Rnf113a1 Ring finger protein 113A1, Mus musculus [Q8R3P8]

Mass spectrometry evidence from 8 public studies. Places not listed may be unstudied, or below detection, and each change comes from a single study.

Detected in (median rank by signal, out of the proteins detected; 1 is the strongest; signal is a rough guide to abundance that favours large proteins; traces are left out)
ML-1 cells — rank 3500 of 7000 (1 study)
kidney tubules — rank 4300 of 6600 (1 study)
B cells — rank 5100 of 7500 (1 study)

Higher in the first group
TLR9 ligand added vs none, in wild-type B cells stimulated with anti-IgM and anti-CD40 — splenic CD23+ B cells from mice, purified and stimulated in vitro — 1.4x (n=4)

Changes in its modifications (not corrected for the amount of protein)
S251 phosphorylation (Q8R3P8): TNF vs untreated, both insulin-stimulated — mouse 3T3-L1 adipocytes differentiated in culture — 2.1x higher (n=4)
S46 phosphorylation (Q8R3P8): ruxolitinib and EPO vs EPO alone, wild-type JAK2 — mouse Ba/F3 pro-B cells expressing JAK2 — 2.6x lower (n=4)
S6 phosphorylation (Q8R3P8): insulin (100 nM, 10 min) vs no insulin, in control cells — mouse 3T3-L1 adipocytes differentiated in culture — 4.1x higher (n=6)
S6 phosphorylation (Q8R3P8): insulin (100 nM, 10 min) vs no insulin, in dexamethasone-treated cells — mouse 3T3-L1 adipocytes differentiated in culture — 3.1x higher (n=4)
S6 phosphorylation (Q8R3P8): insulin (100 nM, 10 min) vs no insulin, in TNF-treated cells — mouse 3T3-L1 adipocytes differentiated in culture — 1.8x higher (n=4)
S6 phosphorylation (Q8R3P8): insulin (100 nM, 10 min) vs no insulin, in MPQ-treated cells — mouse 3T3-L1 adipocytes differentiated in culture — 5.6x higher (n=4); this study has 2 more such comparisons
S6 phosphorylation (Q8R3P8): JAK2 V617F vs wild-type JAK2, both untreated — mouse Ba/F3 pro-B cells expressing JAK2 — 1.7x higher (n=4)
S6 phosphorylation (Q8R3P8): EPO vs untreated, wild-type JAK2 — mouse Ba/F3 pro-B cells expressing JAK2 — 3.4x higher (n=4)
S6 phosphorylation (Q8R3P8): Ybx1 shRNA knockdown vs non-targeting shRNA — mouse Ba/F3 pro-B cells expressing JAK2 V617F — 1.7x lower (n=4)
S6 phosphorylation (Q8R3P8): quizartinib (1.5 h) vs untreated — mouse Ba/F3 cells expressing FLT3-ITD with the insertion in the juxtamembrane domain — 2.5x lower (n=4)
S6 phosphorylation (Q8R3P8): quizartinib (24 h) vs untreated — mouse Ba/F3 cells expressing FLT3-ITD with the insertion in the juxtamembrane domain — 2.8x lower (n=4)
S6 phosphorylation (Q8R3P8): quizartinib (24 h) vs untreated — mouse Ba/F3 cells expressing FLT3-ITD with the insertion in the tyrosine kinase domain — 2.3x lower (n=4)
S6 phosphorylation (Q8R3P8): HBSS starvation (1 h) vs fed DMEM, in ULK1-re-expressing cells — ULK1/ULK2 double knockout mouse embryonic fibroblasts — 2.2x lower (n=5)
S6 phosphorylation (Q8R3P8): 5 min of epiblast-like cell induction vs untreated — mouse embryonic stem cells (E14TG2a) differentiated towards epiblast-like cells — 3.1x higher (n=4)
S6 phosphorylation (Q8R3P8): 30 min of epiblast-like cell induction vs untreated — mouse embryonic stem cells (E14TG2a) differentiated towards epiblast-like cells — 3.5x higher (n=4)
S84 phosphorylation (Q8R3P8): TNF vs untreated, both unstimulated — mouse 3T3-L1 adipocytes differentiated in culture — 3.9x higher (n=4)
S84 and/or S85 phosphorylation (Q8R3P8): ruxolitinib and EPO vs EPO alone, wild-type JAK2 — mouse Ba/F3 pro-B cells expressing JAK2 — 1.5x higher (n=4)
S84 and/or S85 phosphorylation (Q8R3P8): MEK inhibitor vs DMSO — mouse Ba/F3 pro-B cells expressing JAK2 V617F — 1.6x higher (n=4)
S85 phosphorylation (Q8R3P8): dexamethasone vs untreated, both unstimulated — mouse 3T3-L1 adipocytes differentiated in culture — 2.9x higher (n=4)
S85 phosphorylation (Q8R3P8): TNF vs untreated, both unstimulated — mouse 3T3-L1 adipocytes differentiated in culture — 4.2x higher (n=4)